Rattus norvegicus Lcmt1 Leucine carboxyl methyltransferase 1 [Q6P4Z6]

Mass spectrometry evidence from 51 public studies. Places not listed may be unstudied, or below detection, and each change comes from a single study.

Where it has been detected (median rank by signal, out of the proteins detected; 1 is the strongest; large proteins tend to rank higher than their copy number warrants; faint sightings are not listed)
medial prefrontal cortex  no. 930 of 4500 (1 study)
cerebellar white matter  no. 1200 of 4900 (1 study)
INS-1 832/13 cells  no. 1000 of 3200 (1 study)
PC12 cells  no. 1000 of 2900 (2 studies, 970 to 1100)
cerebellum molecular layer  no. 1400 of 5100 (1 study)
spinal cord  no. 1700 of 5500 (4 studies, 1400 to 1800)
INS-1E cells  no. 2300 of 10000 (1 study)
cortical neurons  no. 1400 of 3300 (2 studies, 1200 to 1600)
lateral septum  no. 1600 of 3800 (1 study)
INS-1 cells  no. 1900 of 5000 (1 study)
spermatids  no. 1900 of 4200 (1 study)
ovary  no. 1500 of 2400 (1 study)
trigeminal ganglion  no. 2100 of 4800 (1 study)
brain  no. 1700 of 3200 (7 studies, 1400 to 2600)
nucleus accumbens  no. 2400 of 5900 (2 studies, 2200 to 2600)
hippocampus  no. 2100 of 4400 (9 studies, middle half 1600 to 2200)
cultured neuronal cells  no. 2600 of 6300 (1 study)
Sertoli cells  no. 2200 of 4400 (1 study)
spermatocytes  no. 2200 of 4300 (1 study)
lung  no. 2900 of 7600 (2 studies, 2300 to 3600)
frontal cortex  no. 2600 of 5800 (2 studies, 2300 to 2900)
neurointermediate lobe of pituitary  no. 2900 of 7300 (2 studies, 2700 to 3100)
neocortex  no. 2000 of 3300 (1 study)
oligodendrocyte precursor cells  no. 2100 of 3400 (1 study)
testis  no. 2000 of 2900 (3 studies, 1800 to 2100)
thymus  no. 2400 of 3800 (1 study)
kidney  no. 3100 of 6500 (2 studies, 2600 to 3700)
medial amygdala  no. 2600 of 4500 (1 study)
heart left ventricle  no. 2300 of 3400 (1 study)
prostate  no. 2500 of 3900 (1 study)
heart  no. 3000 of 5400 (4 studies, 2000 to 3900)
right atrium  no. 3100 of 5700 (1 study)
left ventricle  no. 3200 of 5400 (1 study)
submandibular gland  no. 3000 of 4700 (1 study)
right ventricle  no. 3300 of 5300 (1 study)
left atrium  no. 3400 of 5600 (1 study)

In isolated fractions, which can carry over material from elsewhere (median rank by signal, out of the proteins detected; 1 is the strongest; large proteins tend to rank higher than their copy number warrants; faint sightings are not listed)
INS-1E cells, cytoplasm  no. 1100 of 6800 (1 study)

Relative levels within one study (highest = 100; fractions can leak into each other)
fractions of INS-1E cells: cytoplasm 100, whole 31, nucleus 1

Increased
ATG5 knockout vs wild type, in rat PC12 cells (total cell lysate): 1.6x (n=3)

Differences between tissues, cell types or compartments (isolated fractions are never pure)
cytoplasm vs total lysate, in Rattus norvegicus INS-1E cells: 2.5x higher (n=3)
nucleus vs total lysate, in Rattus norvegicus INS-1E cells: 41x lower (n=3)